# NEDD8-activating enzyme E1 catalytic subunit (Os01g0271500), Oryza sativa [A0A0P0V127]

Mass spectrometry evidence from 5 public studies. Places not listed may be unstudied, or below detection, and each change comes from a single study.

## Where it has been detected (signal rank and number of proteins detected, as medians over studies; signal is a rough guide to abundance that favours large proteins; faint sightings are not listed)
  seed  #2700 of 6000 (1 study)
  seedling  #2500 of 4200 (1 study)
  leaf  #4300 of 7700 (4 studies, 2500 to 4700)

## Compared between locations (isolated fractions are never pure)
  seed vs leaf [Oryza sativa]: 1.7x higher (n=3)